Title: Uncharacterized protein YobJ (yobJ) in Bacillus subtilis [O34774]

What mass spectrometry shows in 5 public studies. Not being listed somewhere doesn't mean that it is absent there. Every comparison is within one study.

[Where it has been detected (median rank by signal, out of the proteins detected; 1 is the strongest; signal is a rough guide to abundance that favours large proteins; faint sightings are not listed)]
• cultured cells | rank 930 of 1700 (3 studies, 500 to 1100)
• pellicle biofilm | rank 1200 of 2500 (1 study)

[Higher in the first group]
• 75 g/L surfactin (10 min) vs untreated, in Bacillus subtilis strain 168 (KM0) cells grown in mineral salt medium: 1.8-fold (n=3)
• 3% ethanol (60 min) vs untreated, in Bacillus subtilis PY79 wild-type cells: 4.4-fold (n=3)
• 3% ethanol (60 min) vs untreated, in stressosome deletion strain, in Bacillus subtilis PY79 cells with clean deletion of rsbRA-rsbS and all other stressosome components: 3.2-fold (n=3)
• 3% ethanol (60 min) vs untreated, in rsbRA/rsbS stop-codon strain, in Bacillus subtilis PY79 cells with stop codons in rsbRA and rsbS and deletion of other stressosome components: 3.2-fold (n=3)
• stressosome component deletion vs wild type, untreated, in Bacillus subtilis PY79 cells with clean deletion of rsbRA-rsbS and all other stressosome components vs Bacillus subtilis PY79 wild-type cells: 1.6-fold (n=3)
• 20 h vs 8 h of biofilm growth, in pellicle biofilm of Bacillus subtilis NCIB 3610: 2.6-fold (n=3)
• 32 h vs 8 h of biofilm growth, in pellicle biofilm of Bacillus subtilis NCIB 3610: 2-fold (n=3)